== ero1b, ERO1-like protein beta isoform X1 in Danio rerio ==

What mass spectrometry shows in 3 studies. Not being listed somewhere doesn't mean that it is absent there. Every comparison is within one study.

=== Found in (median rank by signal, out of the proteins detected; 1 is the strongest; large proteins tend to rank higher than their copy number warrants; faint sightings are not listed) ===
- liver; #1000 of 5200 (1 study)
- sperm; #1900 of 4700 (1 study)
- PAC2 cells; #3100 of 6400 (1 study)